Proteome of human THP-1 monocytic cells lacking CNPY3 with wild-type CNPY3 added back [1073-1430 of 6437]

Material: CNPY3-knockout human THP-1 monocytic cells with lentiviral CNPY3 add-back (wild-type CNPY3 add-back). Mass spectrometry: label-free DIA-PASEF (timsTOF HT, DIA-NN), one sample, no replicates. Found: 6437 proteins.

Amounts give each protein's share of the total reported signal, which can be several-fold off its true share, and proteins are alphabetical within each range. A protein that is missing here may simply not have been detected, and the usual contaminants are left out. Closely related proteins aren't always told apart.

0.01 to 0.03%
• ABCF2 (ATP-binding cassette sub-family F member 2)
• ABRACL (Costars family protein ABRACL)
• ACAA1 (3-ketoacyl-CoA thiolase, peroxisomal)
• ACAA2 (3-ketoacyl-CoA thiolase, mitochondrial)
• ACACA (Acetyl-CoA carboxylase 1)
• ACAD9 (Complex I assembly factor ACAD9, mitochondrial)
• ACTL6A (Actin-like protein 6A)
• ADSL (Adenylosuccinate lyase)
• AGA (N(4)-(beta-N-acetylglucosaminyl)-L-asparaginase)
• AGFG1 (Arf-GAP domain and FG repeat-containing protein 1)
• AGK (Acylglycerol kinase, mitochondrial)
• AIF1 (Allograft inflammatory factor 1)
• AK3 (GTP:AMP phosphotransferase AK3, mitochondrial)
• ANXA1 (Annexin A1)
• ANXA11 (Annexin A11)
• AP2A2 (AP-2 complex subunit alpha-2)
• AP2B1/AP1B1 (AP-2 complex subunit beta)
• AP2M1 (AP-2 complex subunit mu)
• APOE (Apolipoprotein E)
• AQR (RNA helicase aquarius)
• ARAP1 (Arf-GAP with Rho-GAP domain, ANK repeat and PH domain-containing protein 1)
• ARHGAP1 (Rho GTPase-activating protein 1)
• ARID3A (AT-rich interactive domain-containing protein 3A)
• ARPC5L (Actin-related protein 2/3 complex subunit 5-like protein)
• ATAD1 (Outer mitochondrial transmembrane helix translocase)
• ATAD3A (ATPase family AAA domain-containing protein 3A)
• ATP5MJ (ATP synthase F(0) complex subunit j, mitochondrial)
• ATXN10 (Ataxin-10)
• BAG1 (BAG family molecular chaperone regulator 1)
• BIN2 (Bridging integrator 2)
• BLVRA (Biliverdin reductase A)
• BOLA2 (BolA-like protein 2)
• BOP1 (Ribosome biogenesis protein BOP1)
• BPNT1 (3'(2'),5'-bisphosphate nucleotidase 1)
• BRI3BP (BRI3-binding protein)
• BST1 (ADP-ribosyl cyclase/cyclic ADP-ribose hydrolase 2)
• BUD31 (Protein BUD31 homolog)
• CALU (Calumenin)
• CAPN1 (Calpain-1 catalytic subunit)
• CASP3 (Caspase-3)
• CAST (Calpastatin)
• CBX1 (Chromobox protein homolog 1)
• CCAR1 (Cell division cycle and apoptosis regulator protein 1)
• CCDC124 (Coiled-coil domain-containing protein 124)
• CCNK (Cyclin-K)
• CD63 (CD63 antigen)
• CD99 (CD99 antigen)
• CDK2 (Cyclin-dependent kinase 2)
• CDKN2C (Cyclin-dependent kinase 4 inhibitor C)
• CEBPA (CCAAT/enhancer-binding protein alpha)
• CELF1 (CUGBP Elav-like family member 1)
• CENPV (Centromere protein V)
• CEP85 (Centrosomal protein of 85 kDa)
• CHD3/CHD4 (Chromodomain-helicase-DNA-binding protein 3)
• CHID1 (Chitinase domain-containing protein 1)
• CHMP1B (Charged multivesicular body protein 1b)
• CISD2 (CDGSH iron-sulfur domain-containing protein 2)
• CKAP4 (Cytoskeleton-associated protein 4)
• CLPP (ATP-dependent Clp protease proteolytic subunit, mitochondrial)
• CLPX (ATP-dependent clpX-like chaperone, mitochondrial)
• COA3 (Cytochrome c oxidase assembly factor 3 homolog, mitochondrial)
• COLGALT1 (Procollagen galactosyltransferase 1)
• COPB1 (Coatomer subunit beta)
• COPS4 (COP9 signalosome complex subunit 4)
• COPZ1 (Coatomer subunit zeta-1)
• CORO1C (Coronin-1C)
• CORO7 (Coronin-7)
• CPVL (Probable serine carboxypeptidase CPVL)
• CRTAP (Cartilage-associated protein)
• CSTF2/CSTF2T (Cleavage stimulation factor subunit 2)
• CTSD (Cathepsin D)
• CTSZ (Cathepsin Z)
• CYB5B (Cytochrome b5 type B)
• CYC1 (Cytochrome c1, heme protein, mitochondrial)
• CZIB (CXXC motif containing zinc binding protein)
• DAP3 (Small ribosomal subunit protein mS29)
• DARS2 (Aspartate--tRNA ligase, mitochondrial)
• DBN1 (Drebrin)
• DBNL (Drebrin-like protein)
• DDX19A/DDX19B (ATP-dependent RNA helicase DDX19A)
• DDX23 (Probable ATP-dependent RNA helicase DDX23)
• DDX47 (Probable ATP-dependent RNA helicase DDX47)
• DHRS9 (Dehydrogenase/reductase SDR family member 9)
• DHX30 (ATP-dependent RNA helicase DHX30)
• DIABLO (Diablo IAP-binding mitochondrial protein)
• DIS3 (Exosome complex exonuclease RRP44)
• DNAJA2 (DnaJ homolog subfamily A member 2)
• DNAJB1 (DnaJ homolog subfamily B member 1)
• DNAJC7 (DnaJ homolog subfamily C member 7)
• DNAJC8 (DnaJ homolog subfamily C member 8)
• DNM1L (Dynamin-1-like protein)
• DOCK2 (Dedicator of cytokinesis protein 2)
• DRAP1 (Dr1-associated corepressor)
• DRG1 (Developmentally-regulated GTP-binding protein 1)
• DTYMK (Thymidylate kinase)
• ECHDC1 (Ethylmalonyl-CoA decarboxylase)
• EDC4 (Enhancer of mRNA-decapping protein 4)
• EDF1 (Endothelial differentiation-related factor 1)
• EEF1E1 (Eukaryotic translation elongation factor 1 epsilon-1)
• EIF1 (Eukaryotic translation initiation factor 1)
• EIF2A (Eukaryotic translation initiation factor 2A)
• EIF2AK2 (Interferon-induced, double-stranded RNA-activated protein kinase)
• EIF3G (Eukaryotic translation initiation factor 3 subunit G)
• EIF4A2 (Eukaryotic initiation factor 4A-II)
• ELANE (Neutrophil elastase)
• ELOC (Elongin-C)
• ENY2 (Transcription and mRNA export factor ENY2)
• ERP44 (Endoplasmic reticulum resident protein 44)
• FAF1 (FAS-associated factor 1)
• FAF2 (FAS-associated factor 2)
• FAM162A (Protein FAM162A)
• FKBP1A (Peptidyl-prolyl cis-trans isomerase FKBP1A)
• FLII (Protein flightless-1 homolog)
• FRG1 (Protein FRG1)
• FUNDC2 (FUN14 domain-containing protein 2)
• GAA (Lysosomal alpha-glucosidase)
• GATAD2A (Transcriptional repressor p66-alpha)
• GATAD2B (Transcriptional repressor p66-beta)
• GCDH (Glutaryl-CoA dehydrogenase, mitochondrial)
• GET3 (ATPase GET3)
• GFPT1 (Glutamine--fructose-6-phosphate aminotransferase [isomerizing] 1)
• GMPR2 (GMP reductase 2)
• GNAS (Guanine nucleotide-binding protein G(s) subunit alpha isoforms short)
• GNG5 (Guanine nucleotide-binding protein G(I)/G(S)/G(O) subunit gamma-5)
• GNS (N-acetylglucosamine-6-sulfatase)
• GOT2 (Aspartate aminotransferase, mitochondrial)
• GPATCH1 (G patch domain-containing protein 1)
• GPX4 (Phospholipid hydroperoxide glutathione peroxidase GPX4)
• GRHPR (Glyoxylate reductase/hydroxypyruvate reductase)
• GSPT1/GSPT2 (Eukaryotic peptide chain release factor GTP-binding subunit ERF3A)
• GSTK1 (Glutathione S-transferase kappa 1)
• GTF3C1 (General transcription factor 3C polypeptide 1)
• GTF3C5 (General transcription factor 3C polypeptide 5)
• GTPBP4 (GTP-binding protein 4)
• GYG1 (Glycogenin-1)
• H1-10 (Histone H1.10)
• HDLBP (Vigilin)
• HINT1 (Adenosine 5'-monophosphoramidase HINT1)
• HNRNPLL (Heterogeneous nuclear ribonucleoprotein L-like)
• HSPA4L (Heat shock 70 kDa protein 4L)
• IARS2 (Isoleucine--tRNA ligase, mitochondrial)
• IDE (Insulin-degrading enzyme)
• IGF2BP1 (Insulin-like growth factor 2 mRNA-binding protein 1)
• IGF2R (Cation-independent mannose-6-phosphate receptor)
• ILK (Scaffold protein ILK)
• IPO5 (Importin-5)
• IRF2BP2 (Interferon regulatory factor 2-binding protein 2)
• ISYNA1 (Inositol-3-phosphate synthase 1)
• ITPA (Inosine triphosphate pyrophosphatase)
• IWS1 (Protein IWS1 homolog)
• KIF15 (Kinesin-like protein KIF15)
• KIF2A (Kinesin-like protein KIF2A)
• KLC1 (Kinesin light chain 1)
• KPNA2 (Importin subunit alpha-1)
• KPNA3 (Importin subunit alpha-4)
• KRR1 (KRR1 small subunit processome component homolog)
• LAP3 (Cytosol aminopeptidase)
• LETM1 (Mitochondrial proton/calcium exchanger protein)
• LIG1 (DNA ligase 1)
• LTA4H (Leukotriene A-4 hydrolase)
• LYPLA2 (Acyl-protein thioesterase 2)
• MARCKSL1 (MARCKS-related protein)
• MBNL1 (Muscleblind-like protein 1)
• MBP (Myelin basic protein)
• MCCC2 (Methylcrotonoyl-CoA carboxylase beta chain, mitochondrial)
• MCTS1 (Malignant T-cell-amplified sequence 1)
• MEF2D (Myocyte-specific enhancer factor 2D)
• MGST1 (Microsomal glutathione S-transferase 1)
• MKI67 (Proliferation marker protein Ki-67)
• MPC2 (Mitochondrial pyruvate carrier 2)
• MRPL11 (Large ribosomal subunit protein uL11m)
• MRPL15 (Large ribosomal subunit protein uL15m)
• MRPL19 (Large ribosomal subunit protein bL19m)
• MRPL22 (Large ribosomal subunit protein uL22m)
• MRPL39 (Large ribosomal subunit protein mL39)
• MRPL40 (Large ribosomal subunit protein mL40)
• MRPL58 (Large ribosomal subunit protein mL62)
• MRPS10 (Small ribosomal subunit protein uS10m)
• MRPS28 (Small ribosomal subunit protein bS1m)
• MRPS31 (Small ribosomal subunit protein mS31)
• MRPS34 (Small ribosomal subunit protein mS34)
• MRPS9 (Small ribosomal subunit protein uS9m)
• MSH2 (DNA mismatch repair protein Msh2)
• MSH3 (DNA mismatch repair protein Msh3)
• MT-ATP6 (ATP synthase F(0) complex subunit a)
• MTCH2 (Mitochondrial carrier homolog 2)
• MTHFD2 (Bifunctional methylenetetrahydrofolate dehydrogenase/cyclohydrolase, mitochondrial)
• MTOR (Serine/threonine-protein kinase mTOR)
• MYCBP (c-Myc-binding protein)
• MYG1 (MYG1 exonuclease)
• MYL1/MYL3 (Myosin light chain 1/3, skeletal muscle isoform)
• MYO6 (Unconventional myosin-VI)
• NAA10 (N-alpha-acetyltransferase 10)
• NAA15 (N-alpha-acetyltransferase 15, NatA auxiliary subunit)
• NCLN (BOS complex subunit NCLN)
• NDUFA2 (NADH dehydrogenase [ubiquinone] 1 alpha subcomplex subunit 2)
• NDUFA8 (NADH dehydrogenase [ubiquinone] 1 alpha subcomplex subunit 8)
• NDUFAF2 (NADH dehydrogenase [ubiquinone] 1 alpha subcomplex assembly factor 2)
• NDUFB3 (NADH dehydrogenase [ubiquinone] 1 beta subcomplex subunit 3)
• NDUFB6 (NADH dehydrogenase [ubiquinone] 1 beta subcomplex subunit 6)
• NDUFS2 (NADH dehydrogenase [ubiquinone] iron-sulfur protein 2, mitochondrial)
• NDUFS7 (NADH dehydrogenase [ubiquinone] iron-sulfur protein 7, mitochondrial)
• NDUFS8 (NADH dehydrogenase [ubiquinone] iron-sulfur protein 8, mitochondrial)
• NDUFV1 (NADH dehydrogenase [ubiquinone] flavoprotein 1, mitochondrial)
• NEK9 (Serine/threonine-protein kinase Nek9)
• NHERF1 (Na(+)/H(+) exchange regulatory cofactor NHE-RF1)
• NMT2/NMT1 (Glycylpeptide N-tetradecanoyltransferase 2)
• NOB1 (RNA-binding protein NOB1)
• NOP10 (H/ACA ribonucleoprotein complex subunit 3)
• NPC2 (NPC intracellular cholesterol transporter 2)
• NSFL1C (NSFL1 cofactor p47)
• NUDCD2 (NudC domain-containing protein 2)
• NUP155 (Nuclear pore complex protein Nup155)
• NUP54 (Nucleoporin p54)
• OCIAD1 (OCIA domain-containing protein 1)
• OGFR (Opioid growth factor receptor)
• OSTF1 (Osteoclast-stimulating factor 1)
• OXCT1 (Succinyl-CoA:3-ketoacid coenzyme A transferase 1, mitochondrial)
• P4HA1 (Prolyl 4-hydroxylase subunit alpha-1)
• PAFAH1B1 (Platelet-activating factor acetylhydrolase IB subunit beta)
• PDCD10 (Programmed cell death protein 10)
• PDCD11 (Protein RRP5 homolog)
• PDHX (Pyruvate dehydrogenase protein X component, mitochondrial)
• PDXK (Pyridoxal kinase)
• PECAM1 (Platelet endothelial cell adhesion molecule)
• PES1 (Pescadillo homolog)
• PFAS (Phosphoribosylformylglycinamidine synthase)
• PFDN4 (Prefoldin subunit 4)
• PFDN6 (Prefoldin subunit 6)
• PGAM5 (Serine/threonine-protein phosphatase PGAM5, mitochondrial)
• PGRMC2 (Membrane-associated progesterone receptor component 2)
• PIGS (GPI-anchor transamidase component PIGS)
• PIK3R1 (Phosphatidylinositol 3-kinase regulatory subunit alpha)
• PLOD3 (Multifunctional procollagen lysine hydroxylase and glycosyltransferase LH3)
• PM20D2 (Xaa-Arg dipeptidase)
• PMPCA (Mitochondrial-processing peptidase subunit alpha)
• PMVK (Phosphomevalonate kinase)
• PNN (Pinin)
• POLD1 (DNA polymerase delta catalytic subunit)
• POLE3 (DNA polymerase epsilon subunit 3)
• POLR1C (DNA-directed RNA polymerases I and III subunit RPAC1)
• POLR2F (DNA-directed RNA polymerases I, II, and III subunit RPABC2)
• PPAN (Suppressor of SWI4 1 homolog)
• PPAT (Amidophosphoribosyltransferase)
• PPCS (Phosphopantothenate--cysteine ligase)
• PPIG (Peptidyl-prolyl cis-trans isomerase G)
• PPME1 (Protein phosphatase methylesterase 1)
• PPP1CC/PPP1CA/PPP1CB (Serine/threonine-protein phosphatase PP1-gamma catalytic subunit)
• PPP2CA (Serine/threonine-protein phosphatase 2A catalytic subunit alpha isoform)
• PPP3CB/PPP3CA (Serine/threonine-protein phosphatase 2B catalytic subunit beta isoform)
• PPP4C (Serine/threonine-protein phosphatase 4 catalytic subunit)
• PPWD1 (Peptidylprolyl isomerase domain and WD repeat-containing protein 1)
• PSAP (Prosaposin)
• PSIP1 (PC4 and SFRS1-interacting protein)
• PSMB3 (Proteasome subunit beta type-3)
• PSMD7 (26S proteasome non-ATPase regulatory subunit 7)
• PSMG1 (Proteasome assembly chaperone 1)
• PTGR1 (Prostaglandin reductase 1)
• PTPN1 (Tyrosine-protein phosphatase non-receptor type 1)
• RAB14 (Ras-related protein Rab-14)
• RAB1B (Ras-related protein Rab-1B)
• RAB21 (Ras-related protein Rab-21)
• RAB2A/RAB2B (Ras-related protein Rab-2A)
• RAB8A (Ras-related protein Rab-8A)
• RAD23B (UV excision repair protein RAD23 homolog B)
• RANGAP1 (Ran GTPase-activating protein 1)
• RAP2B/RAP2C (Ras-related protein Rap-2b)
• RAVER1 (Ribonucleoprotein PTB-binding 1)
• RBM12 (RNA-binding protein 12)
• RBM28 (RNA-binding protein 28)
• RECQL (ATP-dependent DNA helicase Q1)
• RFT1 (Man(5)GlcNAc(2)-PP-dolichol translocation protein RFT1)
• RNASEH2C (Ribonuclease H2 subunit C)
• RPL7L1 (Ribosomal protein uL30-like)
• RPRD1B (Regulation of nuclear pre-mRNA domain-containing protein 1B)
• RRBP1 (Ribosome-binding protein 1)
• RRP9 (U3 small nucleolar RNA-interacting protein 2)
• RTCA (RNA 3'-terminal phosphate cyclase)
• RTRAF (RNA transcription, translation and transport factor protein)
• SAP18 (Histone deacetylase complex subunit SAP18)
• SCCPDH (Saccharopine dehydrogenase-like oxidoreductase)
• SEC61B (Protein transport protein Sec61 subunit beta)
• SEC63 (Translocation protein SEC63 homolog)
• SEPTIN9 (Septin-9)
• SERPINH1 (Serpin H1)
• SF3B6 (Splicing factor 3B subunit 6)
• SGTA (Small glutamine-rich tetratricopeptide repeat-containing protein alpha)
• SLAIN2 (SLAIN motif-containing protein 2)
• SLC25A11 (Mitochondrial 2-oxoglutarate/malate carrier protein)
• SLC25A24 (Mitochondrial adenyl nucleotide antiporter SLC25A24)
• SLC7A1 (High affinity cationic amino acid transporter 1)
• SMARCB1 (SWI/SNF-related matrix-associated actin-dependent regulator of chromatin subfamily B member 1)
• SMARCC1 (SWI/SNF complex subunit SMARCC1)
• SMC2 (Structural maintenance of chromosomes protein 2)
• SMC3 (Structural maintenance of chromosomes protein 3)
• SMU1 (WD40 repeat-containing protein SMU1)
• SNRNP40 (U5 small nuclear ribonucleoprotein 40 kDa protein)
• SNRPF (Small nuclear ribonucleoprotein F)
• SNW1 (SNW domain-containing protein 1)
• SNX1 (Sorting nexin-1)
• SNX27 (Sorting nexin-27)
• SPCS3 (Signal peptidase complex subunit 3)
• SPN (Leukosialin)
• SPTAN1 (Spectrin alpha chain, non-erythrocytic 1)
• SPTBN1 (Spectrin beta chain, non-erythrocytic 1)
• SREK1 (Splicing regulatory glutamine/lysine-rich protein 1)
• SRP72 (Signal recognition particle subunit SRP72)
• SRSF2 (Serine/arginine-rich splicing factor 2)
• SS18 (Protein SSXT)
• STK10 (Serine/threonine-protein kinase 10)
• STT3B (Dolichyl-diphosphooligosaccharide--protein glycosyltransferase subunit STT3B)
• STXBP2 (Syntaxin-binding protein 2)
• SUCLG1 (Succinate--CoA ligase [ADP/GDP-forming] subunit alpha, mitochondrial)
• TAF15 (TATA-binding protein-associated factor 2N)
• TARS2 (Threonine--tRNA ligase, mitochondrial)
• TBL3 (Transducin beta-like protein 3)
• TCERG1 (Transcription elongation regulator 1)
• TCOF1 (Treacle protein)
• TIMM50 (Mitochondrial import inner membrane translocase subunit TIM50)
• TIMM8B (Mitochondrial import inner membrane translocase subunit Tim8 B)
• TM9SF3 (Transmembrane 9 superfamily member 3)
• TMCO1 (Calcium load-activated calcium channel)
• TMED4 (Transmembrane emp24 domain-containing protein 4)
• TMEM33 (Transmembrane protein 33)
• TMEM43 (Transmembrane protein 43)
• TMOD3 (Tropomodulin-3)
• TOMM22 (Mitochondrial import receptor subunit TOM22 homolog)
• TOMM34 (Mitochondrial import receptor subunit TOM34)
• TOMM70 (Mitochondrial import receptor subunit TOM70)
• TOR1AIP1 (Torsin-1A-interacting protein 1)
• TPD52 (Tumor protein D52)
• TPR (Nucleoprotein TPR)
• TRIM25 (E3 ubiquitin/ISG15 ligase TRIM25)
• TRMT112 (Multifunctional methyltransferase subunit TRM112-like protein)
• TTLL12 (Tubulin--tyrosine ligase-like protein 12)
• TUBA1A (Tubulin alpha-1A chain)
• UBA6 (Ubiquitin-like modifier-activating enzyme 6)
• UBAP2L (Ubiquitin-associated protein 2-like)
• UBTF (Nucleolar transcription factor 1)
• UBXN1 (UBX domain-containing protein 1)
• UCHL5 (Ubiquitin carboxyl-terminal hydrolase isozyme L5)
• UFL1 (E3 UFM1-protein ligase 1)
• UMPS (Uridine 5'-monophosphate synthase)
• UNC45A (Protein unc-45 homolog A)
• UPF1 (Regulator of nonsense transcripts 1)
• UQCRQ (Cytochrome b-c1 complex subunit 8)
• USO1 (General vesicular transport factor p115)
• USP10 (Ubiquitin carboxyl-terminal hydrolase 10)
• VAV1 (Proto-oncogene vav)
• VCL (Vinculin)
• WARS1 (Tryptophan--tRNA ligase, cytoplasmic)
• WBP2 (WW domain-binding protein 2)
• WDR36 (WD repeat-containing protein 36)
• WDR43 (WD repeat-containing protein 43)
• XPNPEP1 (Xaa-Pro aminopeptidase 1)
• XPO5 (Exportin-5)
• XRCC1 (DNA repair protein XRCC1)
• ZFR (Zinc finger RNA-binding protein)